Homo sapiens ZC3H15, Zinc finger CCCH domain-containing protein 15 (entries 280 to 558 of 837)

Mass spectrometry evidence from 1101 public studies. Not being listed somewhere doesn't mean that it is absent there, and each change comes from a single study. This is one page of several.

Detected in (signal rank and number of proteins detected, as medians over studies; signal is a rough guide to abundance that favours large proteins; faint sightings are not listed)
- limbal epithelial stem cells  no. 1400 of 4100 (1 study)
- epidermis of skin equivalent  no. 1300 of 3700 (1 study)
- LM3 cells  no. 1500 of 5300 (1 study)
- HEK293 Flp-In cells  no. 2000 of 8400 (1 study)
- ChiPS4 cells  no. 1300 of 3900 (1 study)
- neurons  no. 1600 of 5800 (1 study)
- HaCaT cells  no. 1800 of 7100 (4 studies, 1500 to 2000)
- H1975 cells  no. 1200 of 3000 (1 study)
- PANC-1 and stellate cell co-culture  no. 1000 of 2200 (1 study)
- LPS141 cells  no. 1800 of 6600 (1 study)
- RH36 cells  no. 1400 of 4300 (1 study)
- LS1034 cells  no. 1900 of 7900 (1 study)
- A-498 cells  no. 1600 of 5300 (2 studies, 1400 to 1800)
- NCI-H1650 cells  no. 1300 of 3300 (1 study)
- AGS cells  no. 1600 of 5300 (3 studies, 1500 to 1600)
- SK-N-BE(2) cells  no. 1800 of 6600 (2 studies, 1600 to 1900)
- SK-N-SH cells (Homo sapiens with Severe acute respiratory syndrome coronavirus 2)  no. 1500 of 4600 (1 study)
- pancreatic cancer cells  no. 1900 of 7000 (2 studies)
- brain endothelial cells  no. 2000 of 8500 (1 study)
- HPNE cells  no. 1600 of 4900 (1 study)
- VCaP cells  no. 1800 of 6300 (2 studies, 1600 to 1900)
- Huh7 cells (Homo sapiens with MERS coronavirus)  no. 1900 of 6900 (1 study)
- BT-474 cells  no. 1700 of 5800 (4 studies, 1100 to 3400)
- RT-112 cells  no. 1100 of 2600 (2 studies, 480 to 1800)
- THP-1 cells  no. 1600 of 5100 (15 studies, middle half 1100 to 1900)
- SK-HEP-1 cells  no. 1400 of 3600 (1 study)
- head and neck squamous cell carcinoma tumor  no. 2200 of 9200 (1 study)
- iPSC-derived midbrain progenitor cells  no. 1800 of 6700 (1 study)
- AsPC-1 cells  no. 1400 of 4000 (3 studies, 1100 to 1500)
- MCF10A cells  no. 1800 of 6300 (7 studies, 590 to 3500)
- MO3.13 cells  no. 1100 of 2600 (2 studies, 930 to 1400)
- C3A cells  no. 1300 of 3400 (1 study)
- aortic endothelial cells  no. 1800 of 6100 (2 studies, 1300 to 2200)
- OE33 cells  no. 1500 of 4600 (2 studies, 1400 to 1700)
- skin fibroblasts  no. 1400 of 4100 (7 studies, 800 to 2300)
- jejunal enteroids  no. 1900 of 6700 (1 study)
- Huh-7 Lunet cells  no. 1200 of 2700 (1 study)
- BJ fibroblasts  no. 1100 of 2500 (1 study)
- fibroblasts (Homo sapiens with Murine respirovirus)  no. 2000 of 7300 (1 study)
- bladder cancer cell lines  no. 1600 of 4900 (1 study)
- cancer-associated fibroblasts  no. 1900 of 6700 (2 studies, 1800 to 1900)
- HPAC cells  no. 1500 of 4300 (2 studies)
- C-28/I2 cells  no. 1400 of 3800 (1 study)
- iPSC-derived myoblasts  no. 1700 of 5700 (1 study)
- ERα-CALUX cells  no. 1600 of 4700 (1 study)
- HD-MB03 cells  no. 1500 of 4300 (2 studies)
- blastocyst  no. 1800 of 5800 (1 study)
- SH-SY5Y cells  no. 2000 of 7300 (14 studies, middle half 1300 to 2400)
- skeletal muscle  no. 1600 of 4900 (2 studies, 660 to 2600)
- HFFF2 cells (Homo sapiens with Human betaherpesvirus 5)  no. 1900 of 6800 (1 study)
- HPDE cells  no. 1200 of 2500 (1 study)
- A549 cells (Homo sapiens with Influenza B virus)  no. 1700 of 5300 (1 study)
- A1847 cells  no. 1600 of 4400 (1 study)
- HPAF-II cells  no. 1500 of 3800 (2 studies, 1400 to 1500)
- HepG2 cells  no. 1800 of 5800 (21 studies, middle half 1400 to 2100)
- UM-UC-3 cells  no. 1700 of 5200 (1 study)
- iPSC-derived cardiac cells  no. 2000 of 6800 (1 study)
- kidney endothelial cells  no. 2200 of 8500 (1 study)
- Huh7 xenograft tumor (Homo sapiens with Mus musculus)  no. 1600 of 4400 (1 study)
- MCF-7 cells  no. 1600 of 4700 (29 studies, middle half 1400 to 1900)
- skin organoid epidermis  no. 2000 of 7100 (1 study)
- aortic smooth muscle cells  no. 1700 of 5300 (1 study)
- A375 cells  no. 1800 of 5900 (12 studies, middle half 1300 to 2100)
- ACHN cells  no. 1400 of 3400 (1 study)
- H4 neuroglioma cells  no. 1400 of 3500 (1 study)
- glioblastoma cells  no. 1900 of 6400 (5 studies, 700 to 4000)
- NCI-H292 cells  no. 1900 of 6000 (1 study)
- pancreatic cancer cell lines  no. 1400 of 3500 (1 study)
- T cells  no. 1500 of 4000 (5 studies, 1300 to 1800)
- breast cell lines  no. 1200 of 2300 (1 study)
- UPMM3 cells  no. 1400 of 3200 (1 study)
- MOLT-16 cells  no. 1400 of 3400 (1 study)
- HEK293A cells  no. 1600 of 4400 (1 study)
- DU145 cells  no. 1900 of 6200 (2 studies, 1400 to 2400)
- OVCAR-3 cells  no. 2100 of 7300 (3 studies, 1300 to 3400)
- HaCaT cells (Homo sapiens with Human alphaherpesvirus 1)  no. 1900 of 5800 (1 study)
- WPMY-1 cells  no. 1400 of 3100 (1 study)
- OE19 cells  no. 1400 of 3200 (1 study)
- CD34+ hematopoietic stem/progenitor cells  no. 2100 of 7000 (1 study)
- PC-3 cells  no. 2000 of 6400 (9 studies, middle half 1800 to 2100)
- CD8+ CAR-T cells  no. 2000 of 6400 (1 study)
- HUVEC  no. 2000 of 6500 (5 studies, 1100 to 2500)
- OV231 cells  no. 2100 of 7200 (1 study)
- RPE1 cells  no. 1700 of 4600 (3 studies, 830 to 2100)
- A549 cells (Homo sapiens with Severe acute respiratory syndrome coronavirus 2)  no. 1600 of 4100 (4 studies, 920 to 1700)
- H441 cells  no. 2200 of 7600 (3 studies, 1600 to 2200)
- JeKo-1 cells  no. 1900 of 5500 (1 study)
- iPSC-derived astrocytes (Homo sapiens with JC polyomavirus)  no. 2200 of 7600 (1 study)
- TT cells  no. 2300 of 8100 (1 study)
- NB1 cells  no. 2300 of 8300 (2 studies, 2100 to 2500)
- ovarian tumor  no. 2200 of 7300 (3 studies, 2100 to 2500)
- EBC-1 cells  no. 1800 of 5000 (2 studies, 1500 to 2100)
- cultured adipocytes  no. 2000 of 6000 (1 study)
- umbilical vein endothelial cells  no. 1900 of 5400 (5 studies, 1200 to 2200)
- oral squamous cell carcinoma  no. 1700 of 4600 (1 study)
- lung endothelial cells  no. 2300 of 8500 (1 study)
- A549-ACE2 cells (Homo sapiens with Severe acute respiratory syndrome-related coronavirus)  no. 1900 of 5700 (1 study)
- T24 cells  no. 1400 of 3000 (3 studies, 520 to 2000)
- PL45 cells  no. 1300 of 2500 (1 study)
- naive T cells  no. 1900 of 5400 (1 study)
- GAMG cells  no. 2100 of 7000 (2 studies, 1400 to 2900)
- exocrine pancreas  no. 2000 of 5800 (2 studies, 1800 to 2100)
- cerebral organoids  no. 2000 of 5700 (8 studies, middle half 1400 to 2700)
- Hs 578T cells  no. 2000 of 5600 (2 studies, 1800 to 2100)
- endothelial cells  no. 1700 of 4300 (1 study)
- keratinocytes  no. 1700 of 4100 (6 studies, 1400 to 2000)
- colorectal tumor  no. 2000 of 6100 (3 studies, 2000 to 2600)
- COR-L24 cells  no. 2400 of 8500 (1 study)
- 22Rv1 cells  no. 1900 of 5100 (8 studies, middle half 1200 to 2000)
- CCRF-CEM cells  no. 1600 of 3600 (1 study)
- PC-3 and PC-3M cells  no. 1300 of 2600 (1 study)
- N/TERT keratinocytes  no. 1800 of 4700 (1 study)
- SK-OV-3 cells  no. 1600 of 3900 (5 studies, 640 to 2200)
- diffuse intrinsic pontine glioma cells  no. 1300 of 2600 (1 study)
- fibroblasts  no. 2200 of 7000 (4 studies, 1000 to 3000)
- lung  no. 2200 of 7300 (4 studies, 1700 to 2700)
- SeAx cells  no. 1500 of 3500 (1 study)
- HCCLM3 cells  no. 2000 of 5800 (1 study)
- 786-O cells  no. 1200 of 2200 (1 study)
- SCC-25 cells  no. 1500 of 3300 (1 study)
- Caki-2 cells  no. 1500 of 3300 (1 study)
- SaOS-2 cells  no. 1900 of 5400 (2 studies, 1600 to 2300)
- LN-229 cells  no. 1400 of 2900 (1 study)
- prostate cancer cells  no. 2200 of 7100 (3 studies, 1000 to 2400)
- colon goblet cells  no. 2200 of 6800 (1 study)
- transplanted colon organoids  no. 1800 of 4700 (1 study)
- urothelial tumoroids  no. 1600 of 3800 (1 study)
- bronchial epithelial cells  no. 2000 of 5500 (1 study)
- UPMM2 cells  no. 1500 of 3000 (1 study)
- liver spheroids  no. 2100 of 5900 (1 study)
- HFFF2 cells  no. 2200 of 6700 (1 study)
- SK-MEL-239 cells  no. 1800 of 4700 (1 study)
- iPSC-derived endothelial cells  no. 2200 of 6700 (1 study)
- AML cells  no. 2100 of 6000 (3 studies, 1300 to 4000)
- iPSC-derived astrocytes  no. 2200 of 6900 (3 studies, 2000 to 2600)
- HPB-ALL cells  no. 1500 of 3200 (1 study)
- synovial fibroblasts  no. 1700 of 4100 (2 studies, 610 to 2800)
- cardiac fibroblasts  no. 1700 of 3900 (1 study)
- LNCaP-abl cells  no. 1200 of 1900 (1 study)
- HMC3 cells  no. 2400 of 8100 (2 studies, 2200 to 2700)
- temporal cortex  no. 2000 of 5300 (1 study)
- SUP-T1 cells  no. 1500 of 3100 (1 study)
- SGBS preadipocytes  no. 1400 of 2600 (1 study)
- ARPE-19 cells  no. 2200 of 6600 (2 studies, 1800 to 2600)
- A431/CCKBR cells  no. 1600 of 3500 (1 study)
- Caki-1 cells  no. 1600 of 3400 (1 study)
- blood outgrowth endothelial cells  no. 2500 of 8300 (1 study)
- Merkel cell carcinoma xenograft tumor (Homo sapiens with Mus musculus)  no. 2800 of 11000 (1 study)
- peripheral blood AML blasts  no. 2000 of 5500 (1 study)
- liver endothelial cells  no. 2500 of 8400 (1 study)
- THP-1 macrophages  no. 1900 of 4800 (8 studies, middle half 1600 to 2200)
- peripheral blood leukemia cells  no. 2100 of 5600 (3 studies, 1900 to 2200)
- RERF-LC-KJ cells  no. 1600 of 3300 (1 study)
- HSB-2 cells  no. 1600 of 3300 (1 study)
- H226 cells  no. 1600 of 3100 (1 study)
- SUIT-2 cells  no. 1400 of 2500 (1 study)
- placenta barrier model  no. 2300 of 7000 (1 study)
- SW48 cells  no. 1600 of 3400 (1 study)
- KGN cells  no. 1800 of 4200 (2 studies, 1500 to 2100)
- activated CD4+ T cells  no. 1600 of 3400 (1 study)
- LNCaP cells  no. 2200 of 6300 (5 studies, 1500 to 3400)
- Capan-2 cells  no. 1700 of 3700 (2 studies, 1500 to 1800)
- endothelial colony forming cells  no. 2500 of 8300 (1 study)
- U251 cells  no. 2100 of 5400 (3 studies, 1700 to 2300)
- CHME3 cells  no. 1700 of 3800 (1 study)
- cortical organoids  no. 2000 of 4900 (3 studies, 1800 to 3600)
- Patu-T cells  no. 1500 of 2800 (1 study)
- LM2 cells  no. 2400 of 7400 (1 study)
- peripheral blood mononuclear cells  no. 2200 of 6300 (3 studies, 1300 to 3100)
- JHOC-5 cells  no. 2300 of 6900 (2 studies, 1900 to 2800)
- dental pulp stem cells  no. 1900 of 4400 (1 study)
- cardiac endothelial cells  no. 2600 of 8400 (1 study)
- dermal fibroblasts  no. 2100 of 5700 (9 studies, middle half 2000 to 2600)
- nasal epithelium ALI culture  no. 1900 of 4300 (1 study)
- pancreatic islets  no. 1900 of 4700 (3 studies, 1800 to 2900)
- P12-ICHIKAWA cells  no. 1600 of 3300 (1 study)
- Ewing sarcoma cells  no. 2400 of 7300 (1 study)
- cartilage chondrocytes  no. 1600 of 3100 (1 study)
- colorectal adenoma  no. 2100 of 5200 (2 studies, 1900 to 2300)
- 143B cells  no. 1900 of 4500 (1 study)
- iPSC-derived cardiomyocytes  no. 2200 of 6100 (6 studies, 1100 to 2500)
- cytotrophoblast progenitor cells  no. 1500 of 2900 (1 study)
- tonsil  no. 2000 of 5000 (1 study)
- SU-DIPGXIII cells  no. 1500 of 2600 (1 study)
- D283 Med cells  no. 2800 of 9600 (1 study)
- patient-derived glioblastoma cells  no. 1900 of 4100 (1 study)
- MFM223 and MDA-MB-231 cells  no. 2400 of 6900 (1 study)
- synovial membrane  no. 2400 of 7000 (1 study)
- acute myeloid leukemia cells  no. 1900 of 4300 (1 study)
- ABC-1 cells  no. 1700 of 3300 (1 study)
- breast tumor  no. 1900 of 4400 (4 studies, 1400 to 2800)
- NCI-H660 cells  no. 2900 of 9500 (1 study)
- NCH82 cells  no. 1500 of 2600 (1 study)
- memory T cells  no. 2200 of 5500 (1 study)
- pancreas  no. 2300 of 6200 (3 studies, 2100 to 2600)
- nasal epithelium ALI culture (Homo sapiens with Severe acute respiratory syndrome coronavirus 2)  no. 1900 of 4300 (1 study)
- naive pluripotent stem cells  no. 1900 of 4300 (1 study)
- N/TERT-1 keratinocytes  no. 2400 of 6900 (1 study)
- PeTa cells  no. 1800 of 3700 (1 study)
- LOUCY cells  no. 1800 of 3600 (1 study)
- intermediate monocytes  no. 1900 of 4100 (1 study)
- liver sinusoidal endothelial cells  no. 2500 of 6800 (1 study)
- epithelial cells  no. 1600 of 2900 (1 study)
- conventional CD4+ T cells  no. 1600 of 3000 (1 study)
- myoblasts  no. 1600 of 2700 (2 studies, 1200 to 1900)
- iPSC-derived microglia  no. 2500 of 6700 (2 studies, 1500 to 3400)
- lung adenocarcinoma cells  no. 2500 of 7100 (2 studies, 1600 to 3400)
- PEER cells  no. 1700 of 3400 (1 study)
- regulatory T cells  no. 1700 of 3100 (1 study)
- monocytes  no. 1800 of 3400 (2 studies, 1600 to 1900)
- Purkinje cells  no. 1800 of 3400 (1 study)
- CD8+ T cell clones  no. 1600 of 2800 (1 study)
- CFPAC-1 cells  no. 1400 of 2300 (1 study)
- hippocampal graft (Homo sapiens with Mus musculus)  no. 2700 of 7600 (1 study)
- MelJuSo cells  no. 2200 of 5000 (2 studies, 2000 to 2300)
- HCC1937 cells  no. 2000 of 4100 (1 study)
- SCaBER cells  no. 2300 of 5400 (1 study)
- induced regulatory T cells  no. 1800 of 3500 (1 study)
- bronchial epithelial cells (Homo sapiens with Severe acute respiratory syndrome coronavirus 2)  no. 2300 of 5400 (1 study)
- bronchial epithelial cells (Homo sapiens with Severe acute respiratory syndrome-related coronavirus)  no. 2300 of 5400 (1 study)
- hepatic stellate cells  no. 2500 of 6400 (1 study)
- ovarian carcinoma  no. 2100 of 4400 (1 study)
- thymus  no. 1700 of 3100 (1 study)
- Tig120 fibroblasts  no. 1800 of 3500 (1 study)
- trophoblast stem cells  no. 2200 of 5200 (2 studies, 2100 to 2400)
- lung microvascular endothelial cells  no. 2100 of 4600 (1 study)
- breast  no. 2500 of 6600 (2 studies, 980 to 4100)
- pancreatic neuroendocrine neoplasm  no. 2600 of 7000 (1 study)
- BT40 cells  no. 2100 of 4600 (1 study)
- BE(2)-C cells  no. 2300 of 5400 (2 studies, 2200 to 2400)
- H4 cells  no. 2300 of 5100 (1 study)
- UMRC-2 cells  no. 1600 of 2400 (1 study)
- IGROV1 cells  no. 2300 of 5200 (1 study)
- brain microvascular endothelial cells  no. 2200 of 4900 (5 studies, 1700 to 2500)
- exocrine pancreas parenchyma  no. 1600 of 2500 (1 study)
- differentiated neural progenitor cells  no. 2400 of 5900 (1 study)
- 2-cell embryo  no. 2500 of 6100 (1 study)
- ALL-SIL cells  no. 1800 of 3300 (1 study)
- SNU-387 cells  no. 2500 of 6300 (2 studies, 2100 to 3000)
- CD3+ T cells  no. 1800 of 3100 (1 study)
- ileum  no. 1900 of 3500 (1 study)
- kidney organoids  no. 2000 of 3800 (2 studies, 1900 to 2100)
- meibomian gland carcinoma cells  no. 2000 of 3800 (1 study)
- intestinal organoid monolayers (Homo sapiens with microbial community)  no. 2600 of 6300 (1 study)
- myoblasts (Homo sapiens with Zika virus)  no. 1900 of 3300 (1 study)
- MKL-1 cells (Homo sapiens with Merkel cell polyomavirus)  no. 2000 of 3900 (1 study)
- primary hepatocytes  no. 2400 of 5400 (2 studies, 2300 to 2500)
- glioblastoma stem cells  no. 1900 of 3400 (1 study)
- organotypic epidermis  no. 2700 of 6700 (1 study)
- pancreatic tumor epithelium  no. 1800 of 3200 (1 study)
- CD34+ bone marrow cells  no. 2100 of 4100 (1 study)
- vertebra  no. 2500 of 5700 (1 study)
- CD8+ T cells  no. 1700 of 2600 (1 study)
- MUTZ-3 cells  no. 2100 of 4200 (1 study)
- 2102Ep cells  no. 1900 of 3200 (1 study)
- pelvis bone marrow  no. 2400 of 5500 (1 study)
- spleen  no. 1900 of 3200 (1 study)
- induced hepatocytes  no. 2500 of 5900 (1 study)
- podocytes  no. 1800 of 2900 (1 study)
- HFF-1 cells (Homo sapiens with Monkeypox virus)  no. 1800 of 3000 (1 study)
- KARPAS-45 cells  no. 1900 of 3400 (1 study)
- lung tumor  no. 2500 of 5700 (4 studies, 1600 to 3100)
- QH cells  no. 2000 of 3500 (1 study)
- adipose-derived stem cells  no. 1900 of 3100 (1 study)
- pleura  no. 2500 of 5500 (1 study)
- HSC-6 cells  no. 1900 of 3200 (1 study)
- HGEK-16 gingival keratinocytes (Homo sapiens with Aggregatibacter aphrophilus)  no. 1900 of 3300 (1 study)
- prostate cancer organoids  no. 2800 of 7100 (1 study)
- HGEK-16 gingival keratinocytes (Homo sapiens with Aggregatibacter aphrophilus with Aggregatibacter actinomycetemcomitans)  no. 2000 of 3300 (1 study)
- brain organoids (Homo sapiens with Oropouche virus)  no. 2500 of 5200 (1 study)
- kidney  no. 2300 of 4500 (1 study)
- internal thoracic artery endothelial cells  no. 1900 of 3000 (1 study)
- WaGa cells (Homo sapiens with Merkel cell polyomavirus)  no. 2200 of 4200 (1 study)
- hepatocytes  no. 2200 of 4300 (6 studies, 2100 to 3000)
- melanoma  no. 2900 of 7300 (3 studies, 2600 to 3000)
- skin  no. 2400 of 5000 (4 studies, 2300 to 2700)
- enteroids  no. 2700 of 6300 (1 study)
- astrocytes (Homo sapiens with Human immunodeficiency virus 1 with Severe acute respiratory syndrome coronavirus 2)  no. 2600 of 5600 (1 study)
- HGEK-16 gingival keratinocytes  no. 1900 of 3100 (1 study)